Effect of 150 mM NaCl for two days on the proteome of Arabidopsis thaliana bes1-D mutant seedlings

BES1 is a transcription factor activated by brassinosteroid hormones. In the gain-of-function bes1-D mutant the protein is stabilised, and these seedlings tolerate salt better than the wild type. Six-day-old bes1-D seedlings were placed on half-strength MS agar with 150 mM NaCl or without added salt. Whole seedlings were harvested after two days and compared by label-free data-independent acquisition mass spectrometry.

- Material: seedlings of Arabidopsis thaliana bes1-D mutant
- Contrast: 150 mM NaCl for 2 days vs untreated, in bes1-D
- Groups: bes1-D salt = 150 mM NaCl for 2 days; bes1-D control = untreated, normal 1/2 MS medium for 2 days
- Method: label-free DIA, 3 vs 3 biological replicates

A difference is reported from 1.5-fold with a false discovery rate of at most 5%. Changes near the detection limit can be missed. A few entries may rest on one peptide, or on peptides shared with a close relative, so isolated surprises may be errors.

Of 4150 proteins compared, 66 were higher and 83 lower in “bes1-D salt” than in “bes1-D control”.

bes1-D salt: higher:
gene	name	factor
At3g28220	AT3g28220/T19D11_3	34-fold
BGLU18	Beta-D-glucopyranosyl abscisate beta-glucosidase	18-fold
PXG3	Probable peroxygenase 3	18-fold
CORI3	Cystine lyase CORI3	17-fold
AKR4C9	NADPH-dependent aldo-keto reductase, chloroplastic	12-fold
APL3	Glucose-1-phosphate adenylyltransferase large subunit 3, chloroplastic	12-fold
VSP1	Vegetative storage protein 1	11-fold
SARD4	Protein SAR DEFICIENT 4	11-fold
LTP3	Non-specific lipid-transfer protein 3	9.4-fold
PGDH2	D-3-phosphoglycerate dehydrogenase 2, chloroplastic	9-fold
LOX2	Lipoxygenase 2, chloroplastic	8.8-fold
PAP17	Purple acid phosphatase 17	8.5-fold
GSTF6	Glutathione S-transferase F6	6.4-fold
At2g43620	Endochitinase At2g43620	6.1-fold
At1g78040	Pollen Ole e 1 allergen and extensin family protein	5.9-fold
NRT3.1	High-affinity nitrate transporter 3.1	5.6-fold
AOC2	Allene oxide cyclase 2, chloroplastic	5.6-fold
ARGAH2	Arginase 2, chloroplastic/mitochondrial	5.5-fold
At3g51000	soluble epoxide hydrolase	5.3-fold
PAP18	Purple acid phosphatase 18	5-fold
PGIP2	Polygalacturonase inhibitor 2	4.8-fold
NIT2	Nitrilase 2	4.8-fold
NSP5	Thiohydroximate-O-sulfate sulfur/sulfate-lyase (nitrile-forming) NSP5	4.6-fold
UGT75C1	UDP-glycosyltransferase 75C1	4.6-fold
At3g49725	GTP-binding protein At3g49725, chloroplastic	4.3-fold
ANN1	Annexin D1	4.2-fold
At3g19010	Fe2OG dioxygenase domain-containing protein	4.1-fold
NDB2	External alternative NAD(P)H-ubiquinone oxidoreductase B2, mitochondrial	4-fold
CYP75B1	Flavonoid 3'-monooxygenase	3.9-fold
ESM1	GDSL esterase/lipase ESM1	3.9-fold
CRK17	Cysteine-rich receptor-like protein kinase 17	3.9-fold
GSTZ1	Glutathione S-transferase Z1	3.7-fold
AT3G28290.1		3.7-fold
SCPL9	Serine carboxypeptidase-like 9	3.6-fold
GLX1	Lactoylglutathione lyase GLX1	3.6-fold
PMAT1	Phenolic glucoside malonyltransferase 1	3.5-fold
At5g61820	Stress up-regulated Nod 19 protein	3.5-fold
PAL2	Phenylalanine ammonia-lyase 2	3.5-fold
At1g06620	1-aminocyclopropane-1-carboxylate oxidase homolog 1	3.4-fold
SR30	Serine/arginine-rich splicing factor SR30	3.4-fold
MSRB5	Peptide methionine sulfoxide reductase B5	3.4-fold
At5g64030	Probable methyltransferase PMT26	3.4-fold
CDI	Protein CDI	3.3-fold
B3GALT12	Probable beta-1,3-galactosyltransferase 12	3.2-fold
PAL1	Phenylalanine ammonia-lyase 1	3.2-fold
At1g75280	Isoflavone reductase homolog P3	3.2-fold
DHAR1	Glutathione S-transferase DHAR1, mitochondrial	3.1-fold
AT4G12290.1		3.1-fold
At3g28270	UPF0496 protein At3g28270	3-fold
ECHIA	Probable enoyl-CoA hydratase 1, peroxisomal	3-fold
GSTF2	Glutathione S-transferase F2	2.9-fold
HPAT1	Hydroxyproline O-arabinosyltransferase 1	2.9-fold
LACS7	Long chain acyl-CoA synthetase 7, peroxisomal	2.8-fold
HACL	2-hydroxyacyl-CoA lyase	2.8-fold
P5CSA	Delta-1-pyrroline-5-carboxylate synthase A	2.8-fold
At1g09310	T31J12.3 protein	2.8-fold
At5g19440	NAD-dependent epimerase/dehydratase domain-containing protein	2.8-fold
AKR4C8	Aldo-keto reductase family 4 member C8	2.8-fold
MFP2	Peroxisomal fatty acid beta-oxidation multifunctional protein MFP2	2.7-fold
At1g78860	EP1-like glycoprotein 4	2.7-fold
At1g23190	Probable phosphoglucomutase, cytoplasmic 1	2.7-fold
APP1	Aminopeptidase P1	2.6-fold
NADP-ME1	NADP-dependent malic enzyme 1	2.6-fold
At3g24170	Glutathione reductase, cytosolic	2.5-fold
CuAOgamma1	Amine oxidase [copper-containing] gamma 1	2.4-fold
ASP2	Aspartate aminotransferase, cytoplasmic isozyme 1	2.1-fold

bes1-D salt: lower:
symbol	description	factor
BXL1	Beta-D-xylosidase 1	14-fold
rpl16	Large ribosomal subunit protein uL16c	12-fold
RPL29	Large ribosomal subunit protein uL29c	9.3-fold
psaC	Photosystem I iron-sulfur center	8.7-fold
PAIPP2	Protein PARALOG OF AIPP2	5.7-fold
rpl23-A	Large ribosomal subunit protein uL23cz/uL23cy	5.6-fold
RPL24	Large ribosomal subunit protein uL24c	5.6-fold
CRR42	Protein CHLORORESPIRATORY REDUCTION 42, chloroplastic	5.5-fold
RPL15	Large ribosomal subunit protein uL15c	5.4-fold
LUT2	Lycopene epsilon cyclase, chloroplastic	5.3-fold
At1g14345	NAD(P)-linked oxidoreductase superfamily protein	5.2-fold
rpl2-A	Large ribosomal subunit protein uL2cz/uL2cy	5.2-fold
rpl22	Large ribosomal subunit protein uL22c	5.2-fold
CCD4	Probable carotenoid cleavage dioxygenase 4, chloroplastic	5-fold
At5g62340	(thale cress) hypothetical protein	4.7-fold
MRL1	Pentatricopeptide repeat-containing protein MRL1, chloroplastic	4.6-fold
RPS11C	Small ribosomal subunit protein uS17x	4.5-fold
ndhS	NAD(P)H-quinone oxidoreductase subunit S, chloroplastic	4.5-fold
At5g47190	Large ribosomal subunit protein bL19cy	4.5-fold
At4g17560	Large ribosomal subunit protein bL19cz	4.4-fold
ISPF	2-C-methyl-D-erythritol 2,4-cyclodiphosphate synthase, chloroplastic	4.2-fold
HCF173	Protein HIGH CHLOROPHYLL FLUORESCENCE PHENOTYPE 173, chloroplastic	4.2-fold
rps5	Small ribosomal subunit protein uS5c	4.1-fold
FER4	Ferritin-4, chloroplastic	4.1-fold
APXT	L-ascorbate peroxidase T, chloroplastic	4.1-fold
At2g47640	Small nuclear ribonucleoprotein Sm D2	3.9-fold
RPL17	Large ribosomal subunit protein bL17c	3.9-fold
AT3G23700.1		3.8-fold
At4g25680	PPPDE domain-containing protein	3.7-fold
GNAT7	GCN5-related N-acetyltransferase 7, chloroplastic	3.6-fold
At5g35970	AT5G35970 protein	3.5-fold
At1g73620	Pathogenesis-related thaumatin superfamily protein	3.5-fold
REC2	Protein REDUCED CHLOROPLAST COVERAGE 2	3.5-fold
At5g38940	Germin-like protein subfamily 1 member 11	3.5-fold
rps18	Small ribosomal subunit protein bS18c	3.5-fold
RPL18	Large ribosomal subunit protein uL18c	3.4-fold
RPL31	Large ribosomal subunit protein bL31c	3.4-fold
HEMA1	Glutamyl-tRNA reductase 1, chloroplastic	3.4-fold
RPL5	Large ribosomal subunit protein uL5c	3.3-fold
CHR4	Protein CHROMATIN REMODELING 4	3.3-fold
At3g20680	(thale cress) hypothetical protein	3.2-fold
RPL4D	Large ribosomal subunit protein uL4y	3.2-fold
DXS	1-deoxy-D-xylulose-5-phosphate synthase, chloroplastic	3.2-fold
RPL3A	Large ribosomal subunit protein uL3c	3.2-fold
GDCST	Aminomethyltransferase, mitochondrial	3.1-fold
At2g14860	22 kDa peroxisomal membrane protein	3.1-fold
THIC	Phosphomethylpyrimidine synthase, chloroplastic	3.1-fold
FTSH2	ATP-dependent zinc metalloprotease FTSH 2, chloroplastic	3.1-fold
At3g21300	Uncharacterized protein At3g21300	3.1-fold
RPL10	Large ribosomal subunit protein uL10c	3-fold
RPL21	Large ribosomal subunit protein bL21c	3-fold
rps15	Small ribosomal subunit protein uS15c	3-fold
PDS	15-cis-phytoene desaturase, chloroplastic/chromoplastic	3-fold
RPS25E	Small ribosomal subunit protein eS25w	2.9-fold
RPL12C	Large ribosomal subunit protein bL12cx	2.8-fold
At5g45170	Haloacid dehalogenase-like hydrolase (HAD) superfamily protein	2.8-fold
RPL27A	Large ribosomal subunit protein eL27z	2.7-fold
CYP26-2	Peptidyl-prolyl cis-trans isomerase CYP26-2, chloroplastic	2.7-fold
At2g25500	Maf-like protein	2.7-fold
FFC	Signal recognition particle subunit SRP54, chloroplastic	2.6-fold
PHOT1	Phototropin-1	2.6-fold
LCY1	Lycopene beta cyclase, chloroplastic	2.5-fold
At1g70820	phosphoglucomutase (alpha-D-glucose-1,6-bisphosphate-dependent)	2.5-fold
At4g29120	Probable 3-hydroxyisobutyrate dehydrogenase-like 1, mitochondrial	2.5-fold
RAF1.2	Rubisco accumulation factor 1.2, chloroplastic	2.5-fold
RPS9	Small ribosomal subunit protein uS9c	2.5-fold
BCAT4	Methionine aminotransferase BCAT4	2.5-fold
At4g10300	(S)-ureidoglycine aminohydrolase cupin domain-containing protein	2.5-fold
RPS16-1	Small ribosomal subunit protein bS16cy	2.5-fold
PSAF	Photosystem I reaction center subunit III, chloroplastic	2.4-fold
FLU	Protein FLUORESCENT IN BLUE LIGHT, chloroplastic	2.4-fold
HOL1	Thiocyanate methyltransferase 1	2.4-fold
BCA1	Beta carbonic anhydrase 1, chloroplastic	2.4-fold
rps11	Small ribosomal subunit protein uS11c	2.4-fold
CHLI1	Magnesium-chelatase subunit ChlI-1, chloroplastic	2.4-fold
RPL4	Large ribosomal subunit protein uL4c	2.3-fold
At1g33811	GDSL esterase/lipase At1g33811	2.3-fold
GER3	Germin-like protein subfamily 3 member 3	2.3-fold
LHCA3	Photosystem I chlorophyll a/b-binding protein 3-1, chloroplastic	2.2-fold
CBBY	CBBY-like protein	2.2-fold
SOQ1	Protein SUPPRESSOR OF QUENCHING 1, chloroplastic	2.2-fold
PDX11	Pyridoxal 5'-phosphate synthase subunit PDX1.1	2.1-fold
RPL4A	Large ribosomal subunit protein uL4z	2.1-fold

Jasmonate pathway proteins rise under salt, including the biosynthetic enzymes LOX2 and AOC2 and the responsive markers VSP1 and CORI3. Phenylpropanoid and flavonoid enzymes PAL1 and CYP75B1 also increase. Chloroplast ribosomal proteins fall, as does glutamyl-tRNA reductase HEMA1, which controls the first step of chlorophyll synthesis, pointing to reduced chloroplast biogenesis under stress.